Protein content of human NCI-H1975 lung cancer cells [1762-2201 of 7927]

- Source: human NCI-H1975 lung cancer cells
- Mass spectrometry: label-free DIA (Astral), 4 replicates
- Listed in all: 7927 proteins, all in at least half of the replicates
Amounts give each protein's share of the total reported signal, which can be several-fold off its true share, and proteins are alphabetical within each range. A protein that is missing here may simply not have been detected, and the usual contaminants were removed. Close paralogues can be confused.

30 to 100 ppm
- AAMDC
- ABHD10
- ABI1
- ACACA
- ACAD9
- ACADSB
- ACIN1
- ACO1
- ACOT2/ACOT1
- ADI1
- AFDN
- AGPS
- AKAP8
- AKT1S1
- ALCAM
- ALDH2
- ALDH3A2
- ALDH6A1
- ANKFY1
- AP2A2
- AP3S1
- AQR
- ARGLU1
- ARMC6
- ATP13A1
- ATP2B1
- ATP5IF1
- ATP5MK
- ATP6V1D
- ATP6V1G1
- BAX
- BAZ1A
- BAZ1B
- BCAR1
- BET1
- BIN1
- BMS1
- BRCC3
- BROX
- BTAF1
- BYSL
- C11orf68
- CAB39L
- CARS2
- CASK
- CASP3
- CAST
- CCAR1
- CCNK
- CD2AP
- CD81
- CDC23
- CDC73
- CDIPT
- CDK5
- CEBPZ
- CEP170
- CFAP20
- CFAP36
- CFDP1
- CHERP
- CHMP4A
- CIAO1
- CIP2A
- CKS1B
- CLIP1
- CLPX
- CMAS
- CMSS1
- CNOT1
- CNPY4
- COG2
- COX20
- CRKL
- CSTF2
- CSTF3
- CTNNBL1
- CTSC
- CUL3
- CYB561D2
- CYB5B
- CYFIP1
- DCTPP1
- DCXR
- DDAH2
- DDRGK1
- DDX42
- DERA
- DHPS
- DHRS4L1/DHRS4
- DHRS7
- DHX29
- DHX36
- DIP2B
- DNAJB2
- DNAJC13
- DNAJC2
- DRAP1
- DSG2
- DTD1
- DYNC1LI2
- DYNLL1
- ECI2
- ECPAS
- EEA1
- EIF2B5
- EIF4A2
- ELAC2
- ELP1
- EMC7
- EMG1
- ENSA
- EPHA2
- EPN1
- EPPK1
- ERGIC1
- ERI3
- EXOSC2
- EXOSC6
- EXOSC9
- FANCI
- FARSA
- FBXO7
- FDX1
- FHIP2A
- FHL1
- FHOD1
- FKBP10
- FKBP9
- FLOT2
- FMR1
- FTO
- FTSJ3
- FXR2
- GADD45GIP1
- GALNT2
- GCLM
- GCSH
- GMDS
- GMPPA
- GNAS
- GNB4
- GNL3
- GNPNAT1
- GOLPH3
- GPHN
- GPX8
- GRB2
- GRWD1
- GSR
- GTF3C4
- HBS1L
- HERC4
- HEXB
- HGS
- HLTF
- HMBS
- HMGCS1
- HNRNPCL1/HNRNPCL3/HNRNPCL4
- HNRNPUL1
- HP1BP3
- HSP90AB2P
- HSPA4L
- HTATIP2
- IDE
- IGBP1
- IK
- INTS3
- IPO11
- ITGA5
- JAGN1
- KANK2
- KDM1A
- KDM2A
- KIF11
- KIF4A
- KIFBP
- KLC2
- KPNA1
- KPNA3
- LACTB2
- LANCL1
- LANCL2
- LARP4
- LAS1L
- LCMT1
- LIMS1/LIMS2
- LLPH
- LOXL2
- LSM14A
- LSM2
- LSM7
- MACF1
- MALT1
- MANF
- MARCHF5
- MAT2B
- MBD3
- MCUR1
- MEMO1
- MLEC
- MPHOSPH10
- MRE11
- MRM3
- MRPL14
- MRPL16
- MRPL17
- MRPL19
- MRPL21
- MRPL22
- MRPL24
- MRPL3
- MRPL37
- MRPL38
- MRPL44
- MRPL47
- MRPL49
- MRPS16
- MRPS2
- MRPS23
- MRPS27
- MRPS34
- MRPS7
- MSH2
- MTAP
- MTHFD1L
- MTX1
- MYCBP2
- MYG1
- MYO18A
- NCAPD2
- NCDN
- NCSTN
- NDRG3
- NDUFA10
- NDUFA2
- NDUFA5
- NDUFA6
- NDUFA7
- NDUFA9
- NDUFAF4
- NDUFB4
- NDUFB6
- NDUFC2
- NDUFS8
- NDUFV1
- NDUFV2
- NELFB
- NENF
- NGDN
- NIFK
- NIPSNAP1
- NIPSNAP2
- NLN
- NMD3
- NME7
- NOC2L
- NOC4L
- NOL6
- NOL7
- NSRP1
- NT5E
- NTMT1
- NUCB2
- NUDCD1
- NUDCD2
- NUDCD3
- NUDT3
- NUMB
- NUP214
- NUP35
- NUP62
- NXN
- OGDH
- OGT
- OSGEP
- P4HA2
- PAK1IP1
- PARD3
- PCYT1A
- PDS5A
- PDXDC1
- PEX11B
- PEX3
- PFDN4
- PFN2
- PGK2
- PGP
- PIR
- PLCB3
- PLCH1
- PLRG1
- PNPO
- PNPT1
- PODXL
- POFUT1
- POLR1A
- POLR2B
- POLR2L
- POLRMT
- PPAT
- PPCS
- PPFIA1
- PPM1A
- PPM1F
- PPP1CC
- PRAF2
- PRCC
- PRCP
- PREP
- PRKCA
- PRKCI
- PRKRA
- PRP4K
- PRPF31
- PRRC1
- PSIP1
- PSMD9
- PSMG1
- PSMG2
- PSPH
- PTBP3
- PTPN23
- PURB
- PYGM
- QDPR
- QNG1
- RAB27A
- RAB34
- RAB5A
- RAB9A
- RAD50
- RAE1
- RANBP3
- RBBP4
- RBBP6
- RBM12
- RBM22
- RBM28
- RBM4
- RDH13
- RFC3
- RFC4
- RIOK1
- RMDN1
- RNF114
- RNMT
- RNPEP
- ROCK2
- RPL39/RPL39P5
- RPP40
- RRM2
- RRP1
- SACM1L
- SART1
- SART3
- SCARB2
- SCD
- SCO2
- SDF2
- SDF2L1
- SEC23IP
- SFXN3
- SH3BGRL
- SIN3A
- SKIC8
- SLC30A9
- SLC4A7
- SLTM
- SMAD2
- SMARCB1
- SMNDC1
- SNAP23
- SNRPE
- SNTB2
- SPAG5
- SPARC
- SPATS2L
- SPR
- SPTLC2
- SQSTM1
- SRA1
- SSH3
- STUB1
- STXBP2
- SUGT1
- SUPT6H
- SURF6
- TAPBP
- TBC1D15
- TBL3
- TERF2IP
- TEX10
- THOC2
- THUMPD3
- TIMM13
- TK1
- TM9SF3
- TMA16
- TMED4
- TMEM167A
- TMEM230
- TMEM70
- TRA2A
- TRIP6
- TRMT112
- TRMT61A
- TSNAX
- TUBAL3
- TUBG1/TUBG2
- TWF2
- TXLNA
- TXNDC12
- TYK2
- UBE2Z
- UBR5
- UGGT1
- UHRF1
- UQCR10
- UQCRH
- UQCRQ
- UROD
- USP47
- UTP15
- UTP18
- UTP3
- UTRN
- VASP
- VKORC1
- VPS4A
- VPS53
- VRK1
- VTI1B
- WAPL
- WDR3
- XPNPEP1
- YTHDC1
- ZC3H14
- ZPR1
- ZRANB2